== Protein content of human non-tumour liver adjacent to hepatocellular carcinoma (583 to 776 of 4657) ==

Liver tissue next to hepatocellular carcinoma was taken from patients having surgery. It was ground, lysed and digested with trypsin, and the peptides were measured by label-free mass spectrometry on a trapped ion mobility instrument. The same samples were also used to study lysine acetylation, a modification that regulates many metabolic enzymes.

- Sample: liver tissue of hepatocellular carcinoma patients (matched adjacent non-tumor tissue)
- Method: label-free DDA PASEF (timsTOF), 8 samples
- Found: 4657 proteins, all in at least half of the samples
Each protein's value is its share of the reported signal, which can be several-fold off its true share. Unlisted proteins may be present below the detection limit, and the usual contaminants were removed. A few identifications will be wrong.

Rank,Gene name,Accession,Protein name,Amount (%)
583,AKR7A2,O43488,Aflatoxin B1 aldehyde reductase member 2,0.027
584,TTC38,Q5R3I4,Tetratricopeptide repeat protein 38,0.027
585,APEH,P13798,Acylamino-acid-releasing enzyme,0.027
586,APOH,P02749,Beta-2-glycoprotein 1,0.027
587,RAC1,P63000,Ras-related C3 botulinum toxin substrate 1,0.027
588,PCK1,P35558,"Phosphoenolpyruvate carboxykinase, cytosolic [GTP]",0.027
589,GSR,P00390,"Glutathione reductase, mitochondrial",0.027
590,UGT1A9,O60656,UDP-glucuronosyltransferase 1A9,0.026
591,APOC3,P02656,Apolipoprotein C-III,0.026
592,GAA,P10253,Lysosomal alpha-glucosidase,0.026
593,XRCC6,P12956,X-ray repair cross-complementing protein 6,0.026
594,RPL10A,P62906,Large ribosomal subunit protein uL1,0.026
595,AKR1C2,P52895,Aldo-keto reductase family 1 member C2,0.026
596,SAMHD1,Q9Y3Z3,Deoxynucleoside triphosphate triphosphohydrolase SAMHD1,0.026
597,SERPINB1,P30740,Leukocyte elastase inhibitor,0.026
598,RPS8,P62241,Small ribosomal subunit protein eS8,0.026
599,AKR1B10,O60218,Aldo-keto reductase family 1 member B10,0.026
600,PYGB,P11216,"Glycogen phosphorylase, brain form",0.026
601,H3C15,Q71DI3,Histone H3.2,0.026
602,RPS18,P62269,Small ribosomal subunit protein uS13,0.026
603,COL6A2,P12110,Collagen alpha-2(VI) chain,0.026
604,VARS1,P26640,Valine--tRNA ligase,0.026
605,SLC25A20,O43772,Mitochondrial carnitine/acylcarnitine carrier protein,0.026
606,YWHAQ,P27348,14-3-3 protein theta,0.026
607,HDGF,P51858,Hepatoma-derived growth factor,0.026
608,SLC25A10,Q9UBX3,Mitochondrial dicarboxylate carrier,0.026
609,RPS16,P62249,Small ribosomal subunit protein uS9,0.025
610,KTN1,Q86UP2,Kinectin,0.025
611,LSS,P48449,Lanosterol synthase,0.025
612,HBG1,P69891,Hemoglobin subunit gamma-1,0.025
613,MPC2,O95563,Mitochondrial pyruvate carrier 2,0.025
614,ILVBL,A1L0T0,2-hydroxyacyl-CoA lyase 2,0.025
615,SERPING1,P05155,Plasma protease C1 inhibitor,0.025
616,NDUFV1,P49821,"NADH dehydrogenase [ubiquinone] flavoprotein 1, mitochondrial",0.025
617,QARS1,P47897,Glutamine--tRNA ligase,0.025
618,DARS1,P14868,"Aspartate--tRNA ligase, cytoplasmic",0.025
619,HSD17B12,Q53GQ0,Very-long-chain 3-oxoacyl-CoA reductase,0.025
620,IGHM,P01871,Immunoglobulin heavy constant mu,0.025
621,LTF,P02788,Lactotransferrin,0.025
622,TGFBI,Q15582,Transforming growth factor-beta-induced protein ig-h3,0.025
623,EBP,Q15125,"3-beta-hydroxysteroid-Delta(8),Delta(7)-isomerase",0.025
624,ISOC1,Q96CN7,Isochorismatase domain-containing protein 1,0.025
625,RPL7A,P62424,Large ribosomal subunit protein eL8,0.024
626,HAL,P42357,Histidine ammonia-lyase,0.024
627,VAT1,Q99536,Synaptic vesicle membrane protein VAT-1 homolog,0.024
628,CD163,Q86VB7,Scavenger receptor cysteine-rich type 1 protein M130,0.024
629,MGST2,Q99735,Microsomal glutathione S-transferase 2,0.024
630,RHOA,P61586,Transforming protein RhoA,0.024
631,STIP1,P31948,Stress-induced-phosphoprotein 1,0.024
632,SPR,P35270,Sepiapterin reductase,0.024
633,RBP1,P09455,Retinol-binding protein 1,0.024
634,C4BPA,P04003,C4b-binding protein alpha chain,0.024
635,EIF3A,Q14152,Eukaryotic translation initiation factor 3 subunit A,0.024
636,LGALS4,P56470,Galectin-4,0.024
637,PSMD1,Q99460,26S proteasome non-ATPase regulatory subunit 1,0.024
638,FBN1,P35555,Fibrillin-1,0.024
639,SLC25A11,Q02978,Mitochondrial 2-oxoglutarate/malate carrier protein,0.024
640,MOGS,Q13724,Mannosyl-oligosaccharide glucosidase,0.024
641,CTNND1,O60716,Catenin delta-1,0.024
642,BPHL,Q86WA6,Serine hydrolase BPHL,0.024
643,ANXA7,P20073,Annexin A7,0.024
644,HNRNPH1,P31943,Heterogeneous nuclear ribonucleoprotein H,0.024
645,CCT4,P50991,T-complex protein 1 subunit delta,0.024
646,TDRD7,Q8NHU6,Tudor domain-containing protein 7,0.024
647,ATIC,P31939,Bifunctional purine biosynthesis protein ATIC,0.023
648,CAPZA2,P47755,F-actin-capping protein subunit alpha-2,0.023
649,SUOX,P51687,"Sulfite oxidase, mitochondrial",0.023
650,GALM,Q96C23,Galactose mutarotase,0.023
651,COX5B,P10606,"Cytochrome c oxidase subunit 5B, mitochondrial",0.023
652,ARCN1,P48444,Coatomer subunit delta,0.023
653,DDX39B,Q13838,Spliceosome RNA helicase DDX39B,0.023
654,ILF3,Q12906,Interleukin enhancer-binding factor 3,0.023
655,SARS1,P49591,"Serine--tRNA ligase, cytoplasmic",0.023
656,BCKDHA,P12694,"2-oxoisovalerate dehydrogenase subunit alpha, mitochondrial",0.023
657,RAP1B,P61224,Ras-related protein Rap-1b,0.023
658,SEPTIN7,Q16181,Septin-7,0.023
659,NQO2,P16083,Ribosyldihydronicotinamide dehydrogenase [quinone],0.023
660,RAB6A,P20340,Ras-related protein Rab-6A,0.023
661,CS,O75390,"Citrate synthase, mitochondrial",0.023
662,HNRNPM,P52272,Heterogeneous nuclear ribonucleoprotein M,0.023
663,GNPNAT1,Q96EK6,Glucosamine 6-phosphate N-acetyltransferase,0.023
664,LDHB,P07195,L-lactate dehydrogenase B chain,0.023
665,RPL3,P39023,Large ribosomal subunit protein uL3,0.023
666,VAPA,Q9P0L0,Vesicle-associated membrane protein-associated protein A,0.022
667,F2,P00734,Prothrombin,0.022
668,PDLIM1,O00151,PDZ and LIM domain protein 1,0.022
669,RAB2A,P61019,Ras-related protein Rab-2A,0.022
670,TOMM70,O94826,Mitochondrial import receptor subunit TOM70,0.022
671,DDX17,Q92841,Probable ATP-dependent RNA helicase DDX17,0.022
672,CAPZA1,P52907,F-actin-capping protein subunit alpha-1,0.022
673,QPRT,Q15274,Nicotinate-nucleotide pyrophosphorylase [carboxylating],0.022
674,CYP4F11,Q9HBI6,Cytochrome P450 4F11,0.022
675,ACSF2,Q96CM8,"Medium-chain acyl-CoA ligase ACSF2, mitochondrial",0.022
676,SFPQ,P23246,"Splicing factor, proline- and glutamine-rich",0.022
677,PSMA3,P25788,Proteasome subunit alpha type-3,0.022
678,TARS1,P26639,"Threonine--tRNA ligase 1, cytoplasmic",0.022
679,TMED10,P49755,Transmembrane emp24 domain-containing protein 10,0.022
680,STT3A,P46977,Dolichyl-diphosphooligosaccharide--protein glycosyltransferase subunit STT3A,0.022
681,VDAC3,Q9Y277,Non-selective voltage-gated ion channel VDAC3,0.022
682,MLEC,Q14165,Malectin,0.022
683,GFPT1,Q06210,Glutamine--fructose-6-phosphate aminotransferase [isomerizing] 1,0.022
684,RAD23B,P54727,UV excision repair protein RAD23 homolog B,0.022
685,RAB32,Q13637,Ras-related protein Rab-32,0.022
686,GUSB,P08236,Beta-glucuronidase,0.021
687,ARPC1B,O15143,Actin-related protein 2/3 complex subunit 1B,0.021
688,NUCB1,Q02818,Nucleobindin-1,0.021
689,CNPY2,Q9Y2B0,Protein canopy homolog 2,0.021
690,MVP,Q14764,Major vault protein,0.021
691,STBD1,O95210,Starch-binding domain-containing protein 1,0.021
692,PDLIM5,Q96HC4,PDZ and LIM domain protein 5,0.021
693,ARHGDIB,P52566,Rho GDP-dissociation inhibitor 2,0.021
694,PGM2,Q96G03,Phosphopentomutase,0.021
695,PON2,Q15165,Serum paraoxonase/arylesterase 2,0.021
696,ATP1B1,P05026,Sodium/potassium-transporting ATPase subunit beta-1,0.021
697,HNRNPC,P07910,Heterogeneous nuclear ribonucleoproteins C1/C2,0.021
698,RPL14,P50914,Large ribosomal subunit protein eL14,0.021
699,OPLAH,O14841,5-oxoprolinase,0.021
700,PGLS,O95336,6-phosphogluconolactonase,0.021
701,NIPSNAP3A,Q9UFN0,Protein NipSnap homolog 3A,0.021
702,ERAP1,Q9NZ08,Endoplasmic reticulum aminopeptidase 1,0.021
703,PTGES3,Q15185,Prostaglandin E synthase 3,0.021
704,APCS,P02743,Serum amyloid P-component,0.021
705,VPS35,Q96QK1,Vacuolar protein sorting-associated protein 35,0.021
706,GCHFR,P30047,GTP cyclohydrolase 1 feedback regulatory protein,0.021
707,ITGA1,P56199,Integrin alpha-1,0.021
708,LMNB1,P20700,Lamin-B1,0.021
709,FERMT2,Q96AC1,Fermitin family homolog 2,0.021
710,RPL18A,Q02543,Large ribosomal subunit protein eL20,0.021
711,YARS1,P54577,"Tyrosine--tRNA ligase, cytoplasmic",0.021
712,CDC42,P60953,Cell division control protein 42 homolog,0.02
713,XRCC5,P13010,X-ray repair cross-complementing protein 5,0.02
714,MCCC1,Q96RQ3,"Methylcrotonoyl-CoA carboxylase subunit alpha, mitochondrial",0.02
715,GGT5,P36269,Glutathione hydrolase 5 proenzyme,0.02
716,RDX,P35241,Radixin,0.02
717,GALT,P07902,Galactose-1-phosphate uridylyltransferase,0.02
718,GCLC,P48506,Glutamate--cysteine ligase catalytic subunit,0.02
719,GOLGA3,Q08378,Golgin subfamily A member 3,0.02
720,TPM3,P06753,Tropomyosin alpha-3 chain,0.02
721,MGST3,O14880,"Glutathione S-transferase 3, mitochondrial",0.02
722,C1QBP,Q07021,"Complement component 1 Q subcomponent-binding protein, mitochondrial",0.02
723,SEC61A1,P61619,Protein transport protein Sec61 subunit alpha isoform 1,0.02
724,RAB11B,Q15907,Ras-related protein Rab-11B,0.02
725,NONO,Q15233,Non-POU domain-containing octamer-binding protein,0.02
726,CYC1,P08574,"Cytochrome c1, heme protein, mitochondrial",0.02
727,GCN1,Q92616,Stalled ribosome sensor GCN1,0.02
728,HEBP1,Q9NRV9,Heme-binding protein 1,0.02
729,PSMD2,Q13200,26S proteasome non-ATPase regulatory subunit 2,0.02
730,AOC3,Q16853,Amine oxidase [copper-containing] 3,0.02
731,EIF3B,P55884,Eukaryotic translation initiation factor 3 subunit B,0.02
732,ENTPD5,O75356,Nucleoside diphosphate phosphatase ENTPD5,0.02
733,CTNNB1,P35222,Catenin beta-1,0.02
734,SERPINA3,P01011,Alpha-1-antichymotrypsin,0.02
735,UQCRFS1,P47985,"Cytochrome b-c1 complex subunit Rieske, mitochondrial",0.02
736,PRELP,P51888,Prolargin,0.02
737,SEC22B,O75396,Vesicle-trafficking protein SEC22b,0.02
738,ESYT1,Q9BSJ8,Extended synaptotagmin-1,0.02
739,FKBP2,P26885,Peptidyl-prolyl cis-trans isomerase FKBP2,0.02
740,PTBP1,P26599,Polypyrimidine tract-binding protein 1,0.02
741,ERO1A,Q96HE7,ERO1-like protein alpha,0.019
742,EEA1,Q15075,Early endosome antigen 1,0.019
743,SMC1A,Q14683,Structural maintenance of chromosomes protein 1A,0.019
744,EHD3,Q9NZN3,EH domain-containing protein 3,0.019
745,RPLP1,P05386,Large ribosomal subunit protein P1,0.019
746,PRKAR2A,P13861,cAMP-dependent protein kinase type II-alpha regulatory subunit,0.019
747,LRRC59,Q96AG4,Leucine-rich repeat-containing protein 59,0.019
748,DNPEP,Q9ULA0,Aspartyl aminopeptidase,0.019
749,ATP5PF,P18859,"ATP synthase peripheral stalk subunit F6, mitochondrial",0.019
750,KMO,O15229,Kynurenine 3-monooxygenase,0.019
751,NPEPPS,P55786,Puromycin-sensitive aminopeptidase,0.019
752,KYNU,Q16719,Kynureninase,0.019
753,CLYBL,Q8N0X4,"Citramalyl-CoA lyase, mitochondrial",0.019
754,PSMB1,P20618,Proteasome subunit beta type-1,0.019
755,GALNS,P34059,N-acetylgalactosamine-6-sulfatase,0.019
756,NDUFA4,O00483,Cytochrome c oxidase subunit NDUFA4,0.019
757,LDHD,Q86WU2,"Probable D-lactate dehydrogenase, mitochondrial",0.019
758,RPL7,P18124,Large ribosomal subunit protein uL30,0.018
759,PPP1CA,P62136,Serine/threonine-protein phosphatase PP1-alpha catalytic subunit,0.018
760,HACD3,Q9P035,Very-long-chain (3R)-3-hydroxyacyl-CoA dehydratase 3,0.018
761,TXNRD2,Q9NNW7,"Thioredoxin reductase 2, mitochondrial",0.018
762,NUDT5,Q9UKK9,ADP-sugar pyrophosphatase,0.018
763,GALE,Q14376,UDP-glucose 4-epimerase,0.018
764,RPL30,P62888,Large ribosomal subunit protein eL30,0.018
765,RNF213,Q63HN8,E3 ubiquitin-protein ligase RNF213,0.018
766,RCN1,Q15293,Reticulocalbin-1,0.018
767,SCCPDH,Q8NBX0,Saccharopine dehydrogenase-like oxidoreductase,0.018
768,RPL15,P61313,Large ribosomal subunit protein eL15,0.018
769,SYNCRIP,O60506,Heterogeneous nuclear ribonucleoprotein Q,0.018
770,ASAH1,Q13510,Acid ceramidase,0.018
771,WARS1,P23381,"Tryptophan--tRNA ligase, cytoplasmic",0.018
772,ERGIC1,Q969X5,Endoplasmic reticulum-Golgi intermediate compartment protein 1,0.018
773,PDHB,P11177,"Pyruvate dehydrogenase E1 component subunit beta, mitochondrial",0.018
774,PPL,O60437,Periplakin,0.018
775,RTCB,Q9Y3I0,RNA-splicing ligase RtcB homolog,0.018
776,FECH,P22830,"Ferrochelatase, mitochondrial",0.018